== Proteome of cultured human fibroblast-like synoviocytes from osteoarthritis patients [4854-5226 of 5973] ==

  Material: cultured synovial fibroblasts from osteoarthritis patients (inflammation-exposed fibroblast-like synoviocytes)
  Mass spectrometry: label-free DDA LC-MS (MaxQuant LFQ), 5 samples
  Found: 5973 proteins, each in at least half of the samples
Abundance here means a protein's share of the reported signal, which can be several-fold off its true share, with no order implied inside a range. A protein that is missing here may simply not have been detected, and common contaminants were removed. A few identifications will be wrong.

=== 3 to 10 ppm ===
ABCA7 (Phospholipid-transporting ATPase ABCA7) [Q8IZY2]; ABLIM3 (Actin-binding LIM protein 3) [O94929]; ACVR1 (Activin receptor type-1) [Q04771]; AKAP11 (A-kinase anchor protein 11) [Q9UKA4]; ALDH3B1 (Aldehyde dehydrogenase family 3 member B1) [P43353]; ALG6 (Dolichyl pyrophosphate Man9GlcNAc2 alpha-1,3-glucosyltransferase) [Q9Y672]; AP4E1 (AP-4 complex subunit epsilon-1) [Q9UPM8]; AP5Z1 (AP-5 complex subunit zeta-1) [O43299]; APBB2 (Amyloid beta precursor protein binding family B member 2) [Q92870]; ARFRP1 (ADP-ribosylation factor-related protein 1) [Q13795]; ARHGAP6 (Rho GTPase-activating protein 6) [O43182]; ARL6IP4 (ADP-ribosylation factor-like protein 6-interacting protein 4) [Q66PJ3]; ARL6IP6 (ADP-ribosylation factor-like protein 6-interacting protein 6) [Q8N6S5]; ARLN (Sarcoplasmic/endoplasmic reticulum calcium ATPase regulator ARLN) [Q8WVX3].
AS3MT (Arsenite methyltransferase) [Q9HBK9]; ASPA (Aspartoacylase) [P45381]; ATG12 (Ubiquitin-like protein ATG12) [O94817]; ATP11B (Phospholipid-transporting ATPase IF) [Q9Y2G3]; ATRX (Transcriptional regulator ATRX) [P46100]; AUH (Methylglutaconyl-CoA hydratase, mitochondrial) [Q13825]; AZI2 (5-azacytidine-induced protein 2) [Q9H6S1]; B4GALT4 (Beta-1,4-galactosyltransferase 4) [O60513]; BAD (Bcl2-associated agonist of cell death) [Q92934]; BRAP (BRCA1-associated protein) [Q7Z569]; C1GALT1C1 (C1GALT1-specific chaperone 1) [Q96EU7]; C1orf43 (Protein C1orf43) [Q9BWL3]; C1QTNF5 (Complement C1q tumor necrosis factor-related protein 5) [Q9BXJ0]; C6orf89 (Bombesin receptor-activated protein C6orf89) [Q6UWU4].
CAAP1 (Caspase activity and apoptosis inhibitor 1) [Q9H8G2]; CCNYL1 (Cyclin-Y-like protein 1) [Q8N7R7]; CD55 (Complement decay-accelerating factor) [P08174]; CDA (Cytidine deaminase) [P32320]; CDC27 (Cell division cycle protein 27 homolog) [P30260]; CDH2 (Cadherin-2) [P19022]; CDK14 (Cyclin-dependent kinase 14) [O94921]; CDKN1A (Cyclin-dependent kinase inhibitor 1) [P38936]; CEBPZ (CCAAT/enhancer-binding protein zeta) [Q03701]; CENPB (Major centromere autoantigen B) [P07199]; CEP44 (Centrosomal protein of 44 kDa) [Q9C0F1]; CHD1L (Chromodomain-helicase-DNA-binding protein 1-like) [Q86WJ1]; CHDH (Choline dehydrogenase, mitochondrial) [Q8NE62]; CHPT1 (Cholinephosphotransferase 1) [Q8WUD6].
CHST14 (Carbohydrate sulfotransferase 14) [Q8NCH0]; CIBAR1 (CBY1-interacting BAR domain-containing protein 1) [A1XBS5]; CLTCL1 (Clathrin heavy chain 2) [P53675]; COA4 (Cytochrome c oxidase assembly factor 4 homolog, mitochondrial) [Q9NYJ1]; COMMD7 (COMM domain-containing protein 7) [Q86VX2]; CPNE2 (Copine-2) [Q96FN4]; CTDSP1 (Carboxy-terminal domain RNA polymerase II polypeptide A small phosphatase 1) [Q9GZU7]; CUL7 (Cullin-7) [Q14999]; CUTC (Copper homeostasis protein cutC homolog) [Q9NTM9]; CWF19L1 (CWF19-like protein 1) [Q69YN2]; DALRD3 (DALR anticodon-binding domain-containing protein 3) [Q5D0E6]; DCP1B (mRNA-decapping enzyme 1B) [Q8IZD4]; DDX10 (Probable ATP-dependent RNA helicase DDX10) [Q13206]; DIMT1 (Dimethyladenosine transferase) [Q9UNQ2].
DIP2C (Disco-interacting protein 2 homolog C) [Q9Y2E4]; DMAP1 (DNA methyltransferase 1-associated protein 1) [Q9NPF5]; DNAJC9 (DnaJ homolog subfamily C member 9) [Q8WXX5]; DNTTIP1 (Deoxynucleotidyltransferase terminal-interacting protein 1) [Q9H147]; DVL3 (Segment polarity protein dishevelled homolog DVL-3) [Q92997]; E2F4 (Transcription factor E2F4) [Q16254]; EFS (Embryonal Fyn-associated substrate) [O43281]; ERCC3 (General transcription and DNA repair factor IIH helicase/translocase subunit XPB) [P19447]; EXOSC1 (Exosome complex component CSL4) [Q9Y3B2]; EXT2 (Exostosin-2) [Q93063]; FADS1 (Acyl-CoA (8-3)-desaturase) [O60427]; FAM168A (Protein FAM168A) [Q92567]; FAM180A (Protein FAM180A) [Q6UWF9]; FAM210B (Protein FAM210B, mitochondrial) [Q96KR6].
FASTKD2 (FAST kinase domain-containing protein 2, mitochondrial) [Q9NYY8]; FBXO41 (F-box only protein 41) [Q8TF61]; FGFR1 (Fibroblast growth factor receptor 1) [P11362]; FGL2 (Fibroleukin) [Q14314]; FMO3 (Flavin-containing monooxygenase 3) [P31513]; GCA (Grancalcin) [P28676]; GDE1 (Glycerophosphodiester phosphodiesterase 1) [Q9NZC3]; GEMIN2 (Gem-associated protein 2) [O14893]; GGA3 (ADP-ribosylation factor-binding protein GGA3) [Q9NZ52]; GIGYF1 (GRB10-interacting GYF protein 1) [O75420]; GLB1L (Beta-galactosidase-1-like protein) [Q6UWU2]; GOLGA1 (Golgin subfamily A member 1) [Q92805]; GPALPP1 (GPALPP motifs-containing protein 1) [Q8IXQ4]; GRK2 (Beta-adrenergic receptor kinase 1) [P25098].
GTF2H1 (General transcription factor IIH subunit 1) [P32780]; GTF2H4 (General transcription factor IIH subunit 4) [Q92759]; HERC2 (E3 ubiquitin-protein ligase HERC2) [O95714]; HMG20A (High mobility group protein 20A) [Q9NP66]; INTS12 (Integrator complex subunit 12) [Q96CB8]; INTS13 (Integrator complex subunit 13) [Q9NVM9]; INTS15 (Integrator complex subunit 15) [Q96N11]; INTS5 (Integrator complex subunit 5) [Q6P9B9]; ITGA8 (Integrin alpha-8) [P53708]; KCTD21 (BTB/POZ domain-containing protein KCTD21) [Q4G0X4]; LEO1 (RNA polymerase-associated protein LEO1) [Q8WVC0]; LRCH4 (Leucine-rich repeat and calponin homology domain-containing protein 4) [O75427]; LRP10 (Low-density lipoprotein receptor-related protein 10) [Q7Z4F1]; LRRC20 (Leucine-rich repeat-containing protein 20) [Q8TCA0].
LYRM7 (Complex III assembly factor LYRM7) [Q5U5X0]; MAB21L1/MAB21L2 (Putative nucleotidyltransferase MAB21L1) [Q13394]; MAP3K2 (Mitogen-activated protein kinase kinase kinase 2) [Q9Y2U5]; MBD1 (Methyl-CpG-binding domain protein 1) [Q9UIS9]; MDP1 (Magnesium-dependent phosphatase 1) [Q86V88]; MEA1 (Male-enhanced antigen 1) [Q16626]; MED23 (Mediator of RNA polymerase II transcription subunit 23) [Q9ULK4]; MEN1 (Menin) [O00255]; MEPCE (7SK snRNA methylphosphate capping enzyme) [Q7L2J0]; MFN1 (Mitofusin-1) [Q8IWA4]; MFSD1 (Lysosomal dipeptide transporter MFSD1) [Q9H3U5]; MGARP (Protein MGARP) [Q8TDB4]; MIB1 (E3 ubiquitin-protein ligase MIB1) [Q86YT6]; MICALL1 (MICAL-like protein 1) [Q8N3F8].
MLKL (Mixed lineage kinase domain-like protein) [Q8NB16]; MORC3 (MORC family CW-type zinc finger protein 3) [Q14149]; MORF4L1 (Mortality factor 4-like protein 1) [Q9UBU8]; MPP1 (55 kDa erythrocyte membrane protein) [Q00013]; MRTO4 (mRNA turnover protein 4 homolog) [Q9UKD2]; MSI2 (RNA-binding protein Musashi homolog 2) [Q96DH6]; MTPAP (Poly(A) RNA polymerase, mitochondrial) [Q9NVV4]; MTRES1 (Mitochondrial transcription rescue factor 1) [Q9P0P8]; NID1 (Nidogen-1) [P14543]; NOL7 (U3 small nucleolar RNA-associated protein NOL7) [Q9UMY1]; P3H2 (Prolyl 3-hydroxylase 2) [Q8IVL5]; PANK2 (Pantothenate kinase 2, mitochondrial) [Q9BZ23]; PAPPA (Pappalysin-1) [Q13219]; PARG (Poly(ADP-ribose) glycohydrolase) [Q86W56].
PCDHGA12 (Protocadherin gamma-A12) [O60330]; PCIF1 (mRNA (2'-O-methyladenosine-N(6)-)-methyltransferase) [Q9H4Z3]; PHF2 (Lysine-specific demethylase PHF2) [O75151]; PIGG (GPI ethanolamine phosphate transferase 2, catalytic subunit) [Q5H8A4]; PLBD1 (Phospholipase B-like 1) [Q6P4A8]; PLD2 (Phospholipase D2) [O14939]; PLXNA3 (Plexin-A3) [P51805]; PNPLA8 (Calcium-independent phospholipase A2-gamma) [Q9NP80]; PODXL (Podocalyxin) [O00592]; POLR2G (DNA-directed RNA polymerase II subunit RPB7) [P62487]; POMGNT2 (Protein O-linked-mannose beta-1,4-N-acetylglucosaminyltransferase 2) [Q8NAT1]; PPAT (Amidophosphoribosyltransferase) [Q06203]; PRKD2 (Serine/threonine-protein kinase D2) [Q9BZL6]; PRMT3 (Protein arginine N-methyltransferase 3) [O60678].
PRPF38B (Pre-mRNA-splicing factor 38B) [Q5VTL8]; PRSS23 (Serine protease 23) [O95084]; PTGR3 (Prostaglandin reductase 3) [Q8N4Q0]; PTRH1 (Peptidyl-tRNA hydrolase) [Q86Y79]; PXDC1 (PX domain-containing protein 1) [Q5TGL8]; QRSL1 (Glutamyl-tRNA(Gln) amidotransferase subunit A, mitochondrial) [Q9H0R6]; RAB29 (Ras-related protein Rab-7L1) [O14966]; RAPGEF1 (Rap guanine nucleotide exchange factor 1) [Q13905]; RFC1 (Replication factor C subunit 1) [P35251]; RGN (Regucalcin) [Q15493]; RGS20 (Regulator of G-protein signaling 20) [O76081]; RHOQ (Rho-related GTP-binding protein RhoQ) [P17081]; RNASEH2A (Ribonuclease H2 subunit A) [O75792]; RNF20 (E3 ubiquitin-protein ligase BRE1A) [Q5VTR2].
SAMD4A (Protein Smaug homolog 1) [Q9UPU9]; SENP8 (Sentrin-specific protease 8) [Q96LD8]; SERAC1 (Protein SERAC1) [Q96JX3]; SH3PXD2A (SH3 and PX domain-containing protein 2A) [Q5TCZ1]; SLC16A7 (Monocarboxylate transporter 2) [O60669]; SLC39A11 (Zinc transporter ZIP11) [Q8N1S5]; SMG6 (Telomerase-binding protein EST1A) [Q86US8]; SP1 (Transcription factor Sp1) [P08047]; SPRYD3 (SPRY domain-containing protein 3) [Q8NCJ5]; SPRYD7 (SPRY domain-containing protein 7) [Q5W111]; STON2 (Stonin-2) [Q8WXE9]; STX17 (Syntaxin-17) [P56962]; SUOX (Sulfite oxidase, mitochondrial) [P51687]; TAGLN3 (Transgelin-3) [Q9UI15].
TDRD7 (Tudor domain-containing protein 7) [Q8NHU6]; TERF2 (Telomeric repeat-binding factor 2) [Q15554]; TFB1M (Dimethyladenosine transferase 1, mitochondrial) [Q8WVM0]; TGFBRAP1 (Transforming growth factor-beta receptor-associated protein 1) [Q8WUH2]; THBS3 (Thrombospondin-3) [P49746]; THOC1 (THO complex subunit 1) [Q96FV9]; THOC7 (THO complex subunit 7) [Q6I9Y2]; TMEM41B (Transmembrane protein 41B) [Q5BJD5]; TSC1 (Hamartin) [Q92574]; TTC39B (Tetratricopeptide repeat protein 39B) [Q5VTQ0]; TUSC2 (Tumor suppressor candidate 2) [O75896]; UBL7 (Ubiquitin-like protein 7) [Q96S82]; UBP1 (Upstream-binding protein 1) [Q9NZI7]; UNC5B (Netrin receptor UNC5B) [Q8IZJ1].
UPF3B (Regulator of nonsense transcripts 3B) [Q9BZI7]; USP16 (Ubiquitin carboxyl-terminal hydrolase 16) [Q9Y5T5]; UTP18 (U3 small nucleolar RNA-associated protein 18 homolog) [Q9Y5J1]; VRK2 (Serine/threonine-protein kinase VRK2) [Q86Y07]; WAC (WW domain-containing adapter protein with coiled-coil) [Q9BTA9]; WBP2 (WW domain-binding protein 2) [Q969T9]; WDFY3 (WD repeat and FYVE domain-containing protein 3) [Q8IZQ1]; WDR70 (WD repeat-containing protein 70) [Q9NW82]; XAB2 (Pre-mRNA-splicing factor SYF1) [Q9HCS7]; YIF1A (Protein YIF1A) [O95070]; ZFAND1 (AN1-type zinc finger protein 1) [Q8TCF1]; ZFYVE9 (Zinc finger FYVE domain-containing protein 9) [O95405]; ZMIZ2/ZMIZ1 (Zinc finger MIZ domain-containing protein 2) [Q8NF64]; ZNG1A/ZNG1B/ZNG1C/… (Zinc-regulated GTPase metalloprotein activator 1A) [Q9BRT8].
ZYG11B (Protein zyg-11 homolog B) [Q9C0D3].

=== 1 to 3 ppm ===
ABCA6 (ATP-binding cassette sub-family A member 6) [Q8N139]; ADAM15 (Disintegrin and metalloproteinase domain-containing protein 15) [Q13444]; ADCY9 (Adenylate cyclase type 9) [O60503]; ALG3 (Dol-P-Man:Man(5)GlcNAc(2)-PP-Dol alpha-1,3-mannosyltransferase) [Q92685]; AMFR (E3 ubiquitin-protein ligase AMFR) [Q9UKV5]; AMOTL2 (Angiomotin-like protein 2) [Q9Y2J4]; AMPD3 (AMP deaminase 3) [Q01432]; ANKRD17 (Ankyrin repeat domain-containing protein 17) [O75179]; APIP (Methylthioribulose-1-phosphate dehydratase) [Q96GX9]; ARAP3 (Arf-GAP with Rho-GAP domain, ANK repeat and PH domain-containing protein 3) [Q8WWN8]; ARHGAP10 (Rho GTPase-activating protein 10) [A1A4S6]; ARID5B (AT-rich interactive domain-containing protein 5B) [Q14865]; ARIH2 (E3 ubiquitin-protein ligase ARIH2) [O95376]; ARL4C (ADP-ribosylation factor-like protein 4C) [P56559]; ARRB1 (Beta-arrestin-1) [P49407]; ASDURF (ASNSD1 upstream open reading frame protein) [L0R819]; BBS2 (BBSome complex member BBS2) [Q9BXC9]; BCL9L (B-cell CLL/lymphoma 9-like protein) [Q86UU0]; BRD3 (Bromodomain-containing protein 3) [Q15059]; BSCL2 (Seipin) [Q96G97]; C1RL (Complement C1r subcomponent-like protein) [Q9NZP8]; CCDC51 (Mitochondrial potassium channel) [Q96ER9]; CCDC8 (Coiled-coil domain-containing protein 8) [Q9H0W5]; CCDC88A (Girdin) [Q3V6T2]; CCDC91 (Coiled-coil domain-containing protein 91) [Q7Z6B0]; CCNH (Cyclin-H) [P51946]; CCNK (Cyclin-K) [O75909]; CDC123 (Translation initiation factor eIF2 assembly protein) [O75794].
CDC40 (Pre-mRNA-processing factor 17) [O60508]; CDKN2A (Cyclin-dependent kinase inhibitor 2A) [P42771]; CEP170B (Centrosomal protein of 170 kDa protein B) [Q9Y4F5]; CIC (Protein capicua homolog) [Q96RK0]; CLGN (Calmegin) [O14967]; CMTR1 (Cap-specific mRNA (nucleoside-2'-O-)-methyltransferase 1) [Q8N1G2]; CRTC3 (CREB-regulated transcription coactivator 3) [Q6UUV7]; CRYBG3 (Very large A-kinase anchor protein) [Q68DQ2]; CTR9 (RNA polymerase-associated protein CTR9 homolog) [Q6PD62]; CXCL12 (Stromal cell-derived factor 1) [P48061]; CYB5R4 (Cytochrome b5 reductase 4) [Q7L1T6]; DAGLB (Diacylglycerol lipase-beta) [Q8NCG7]; DDX56 (Probable ATP-dependent RNA helicase DDX56) [Q9NY93]; DGAT1 (Diacylglycerol O-acyltransferase 1) [O75907]; DICER1 (Endoribonuclease Dicer) [Q9UPY3]; DNAJA4 (DnaJ homolog subfamily A member 4) [Q8WW22]; EIF4ENIF1 (Eukaryotic translation initiation factor 4E transporter) [Q9NRA8]; EMSY (BRCA2-interacting transcriptional repressor EMSY) [Q7Z589]; ENOSF1 (Mitochondrial enolase superfamily member 1) [Q7L5Y1]; ERCC6 (DNA excision repair protein ERCC-6) [Q03468]; FBXO3 (F-box only protein 3) [Q9UK99]; FITM2 (Acyl-coenzyme A diphosphatase FITM2) [Q8N6M3]; FOS (Protein c-Fos) [P01100]; FOXO1 (Forkhead box protein O1) [Q12778]; FPGT (Fucose-1-phosphate guanylyltransferase) [O14772]; FZD1 (Frizzled-1) [Q9UP38]; GALNT7 (N-acetylgalactosaminyltransferase 7) [Q86SF2]; GEMIN4 (Gem-associated protein 4) [P57678].
GFPT2 (Glutamine--fructose-6-phosphate aminotransferase [isomerizing] 2) [O94808]; GNPTG (N-acetylglucosamine-1-phosphotransferase subunit gamma) [Q9UJJ9]; GTF2E2 (Transcription initiation factor IIE subunit beta) [P29084]; GTF2F2 (General transcription factor IIF subunit 2) [P13984]; GTF2H2C/GTF2H2 (General transcription factor IIH subunit 2-like protein) [Q6P1K8]; GTPBP10 (GTP-binding protein 10) [A4D1E9]; HDAC1 (Histone deacetylase 1) [Q13547]; HFE (Hereditary hemochromatosis protein) [Q30201]; HMGN2/HMGN3 (Non-histone chromosomal protein HMG-17) [P05204]; ICMT (Protein-S-isoprenylcysteine O-methyltransferase) [O60725]; IFT57 (Intraflagellar transport protein 57 homolog) [Q9NWB7]; IFT81 (Intraflagellar transport protein 81 homolog) [Q8WYA0]; IFT88 (Intraflagellar transport protein 88 homolog) [Q13099]; IL17RA (Interleukin-17 receptor A) [Q96F46]; INTS6 (Integrator complex subunit 6) [Q9UL03]; IREB2 (Iron-responsive element-binding protein 2) [P48200]; ITPR1 (Inositol 1,4,5-trisphosphate-gated calcium channel ITPR1) [Q14643]; KATNAL1 (Katanin p60 ATPase-containing subunit A-like 1) [Q9BW62]; KIAA0930 (Uncharacterized protein KIAA0930) [Q6ICG6]; KIF15 (Kinesin-like protein KIF15) [Q9NS87]; LENG8 (Leukocyte receptor cluster member 8) [Q96PV6]; LGALSL (Galectin-related protein) [Q3ZCW2]; LIAT1 (Protein LIAT1) [Q6ZQX7]; LITAF (Lipopolysaccharide-induced tumor necrosis factor-alpha factor) [Q99732]; LOXL4 (Lysyl oxidase homolog 4) [Q96JB6]; LUC7L (Putative RNA-binding protein Luc7-like 1) [Q9NQ29]; LY75/CD302 (Lymphocyte antigen 75) [O60449]; MAD2L1 (Mitotic spindle assembly checkpoint protein MAD2A) [Q13257].
MAK16 (Protein MAK16 homolog) [Q9BXY0]; MIDEAS (Mitotic deacetylase-associated SANT domain protein) [Q6PJG2]; MITF (Microphthalmia-associated transcription factor) [O75030]; MNAT1 (CDK-activating kinase assembly factor MAT1) [P51948]; MRPL53 (Large ribosomal subunit protein mL53) [Q96EL3]; MRPS11 (Small ribosomal subunit protein uS11m) [P82912]; MSH6 (DNA mismatch repair protein Msh6) [P52701]; MTHFSD (Methenyltetrahydrofolate synthase domain-containing protein) [Q2M296]; MTIF2 (Translation initiation factor IF-2, mitochondrial) [P46199]; NAA20 (N-alpha-acetyltransferase 20) [P61599]; NAAA (N-acylethanolamine-hydrolyzing acid amidase) [Q02083]; NCBP2 (Nuclear cap-binding protein subunit 2) [P52298]; NCOR1 (Nuclear receptor corepressor 1) [O75376]; NELFE (Negative elongation factor E) [P18615]; NRAS (GTPase NRas) [P01111]; NRF1 (Nuclear respiratory factor 1) [Q16656]; NT5C3A (Cytosolic 5'-nucleotidase 3A) [Q9H0P0]; OCLN (Occludin) [Q16625]; ORMDL3 (ORM1-like protein 3) [Q8N138]; PAK1IP1 (p21-activated protein kinase-interacting protein 1) [Q9NWT1]; PAPOLA (Poly(A) polymerase alpha) [P51003]; PBX1 (Pre-B-cell leukemia transcription factor 1) [P40424]; PCDH1 (Protocadherin-1) [Q08174]; PCOLCE2 (Procollagen C-endopeptidase enhancer 2) [Q9UKZ9]; PCYOX1L (Prenylcysteine oxidase 1-like) [Q8NBM8]; PKP4 (Plakophilin-4) [Q99569]; PMM1 (Phosphomannomutase 1) [Q92871]; POMGNT1 (Protein O-linked-mannose beta-1,2-N-acetylglucosaminyltransferase 1) [Q8WZA1].
PPHLN1 (Periphilin-1) [Q8NEY8]; PPP2R3A (Serine/threonine-protein phosphatase 2A regulatory subunit B'' subunit alpha) [Q06190]; PPP4R3A (Serine/threonine-protein phosphatase 4 regulatory subunit 3A) [Q6IN85]; PRXL2A (Peroxiredoxin-like 2A) [Q9BRX8]; PTPN13 (Tyrosine-protein phosphatase non-receptor type 13) [Q12923]; RAB24 (Ras-related protein Rab-24) [Q969Q5]; RAB33B (Ras-related protein Rab-33B) [Q9H082]; RAB3D (Ras-related protein Rab-3D) [O95716]; RASSF2 (Ras association domain-containing protein 2) [P50749]; RBM7 (RNA-binding protein 7) [Q9Y580]; RCL1 (RNA 3'-terminal phosphate cyclase-like protein) [Q9Y2P8]; RGS10 (Regulator of G-protein signaling 10) [O43665]; RHOBTB3 (Rho-related BTB domain-containing protein 3) [O94955]; RMND5A (E3 ubiquitin-protein transferase RMND5A) [Q9H871]; RPAP1 (RNA polymerase II-associated protein 1) [Q9BWH6]; RPAP2 (Putative RNA polymerase II subunit B1 CTD phosphatase RPAP2) [Q8IXW5]; S100A2 (S100 calcium binding protein A2) [Q5RHS7]; S1PR2 (Sphingosine 1-phosphate receptor 2) [O95136]; SAP130 (Histone deacetylase complex subunit SAP130) [Q9H0E3]; SCAF4 (SR-related and CTD-associated factor 4) [O95104]; SENP3 (Sentrin-specific protease 3) [Q9H4L4]; SLC11A2 (Natural resistance-associated macrophage protein 2) [P49281]; SLC15A4 (Solute carrier family 15 member 4) [Q8N697]; SLC4A2 (Anion exchange protein 2) [P04920]; SMARCAD1 (SWI/SNF-related matrix-associated actin-dependent regulator of chromatin subfamily A containing DEAD/H box 1) [Q9H4L7]; SMARCC1 (SWI/SNF complex subunit SMARCC1) [Q92922]; SMYD3 (Histone-lysine N-methyltransferase SMYD3) [Q9H7B4]; SNX30 (Sorting nexin-30) [Q5VWJ9].
SPATS2 (Spermatogenesis-associated serine-rich protein 2) [Q86XZ4]; SRCAP (Helicase SRCAP) [Q6ZRS2]; SREK1 (Splicing regulatory glutamine/lysine-rich protein 1) [Q8WXA9]; STK11IP (Serine/threonine-protein kinase 11-interacting protein) [Q8N1F8]; SURF1 (Surfeit locus protein 1) [Q15526]; SYNE2 (Nesprin-2) [Q8WXH0]; SYPL2 (Synaptophysin-like protein 2) [Q5VXT5]; TAF10 (Transcription initiation factor TFIID subunit 10) [Q12962]; TAPBPL (Tapasin-related protein) [Q9BX59]; TCTN3 (Tectonic-3) [Q6NUS6]; TEAD1 (Transcriptional enhancer factor TEF-1) [P28347]; TMED8 (Protein TMED8) [Q6PL24]; TMEM175 (Endosomal/lysosomal proton channel TMEM175) [Q9BSA9]; TMEM237 (Transmembrane protein 237) [Q96Q45]; TMLHE (Trimethyllysine dioxygenase, mitochondrial) [Q9NVH6]; TPPP3 (Tubulin polymerization-promoting protein family member 3) [Q9BW30]; TPRG1L (Tumor protein p63-regulated gene 1-like protein) [Q5T0D9]; TRAF2 (TNF receptor-associated factor 2) [Q12933]; TRAPPC2B/TRAPPC2 (Trafficking protein particle complex subunit 2B) [P0DI82]; TRMT2A (tRNA (uracil-5-)-methyltransferase homolog A) [Q8IZ69]; TRPM4 (Transient receptor potential cation channel subfamily M member 4) [Q8TD43]; TSC22D2 (TSC22 domain family protein 2) [O75157]; TSPYL5 (Testis-specific Y-encoded-like protein 5) [Q86VY4]; TXNL4A (Thioredoxin-like protein 4A) [P83876]; TYK2 (Non-receptor tyrosine-protein kinase TYK2) [P29597]; UBR7 (Putative E3 ubiquitin-protein ligase UBR7) [Q8N806]; UGGT2 (UDP-glucose:glycoprotein glucosyltransferase 2) [Q9NYU1]; URGCP (Up-regulator of cell proliferation) [Q8TCY9].
USP11 (Ubiquitin carboxyl-terminal hydrolase 11) [P51784]; WASF3 (Actin-binding protein WASF3) [Q9UPY6]; WDR46 (WD repeat-containing protein 46) [O15213]; WDSUB1 (WD repeat, SAM and U-box domain-containing protein 1) [Q8N9V3]; WWTR1 (WW domain-containing transcription regulator protein 1) [Q9GZV5]; ZC3H13 (Zinc finger CCCH domain-containing protein 13) [Q5T200]; ZMAT3 (Zinc finger matrin-type protein 3) [Q9HA38]; ZNF618 (Zinc finger protein 618) [Q5T7W0].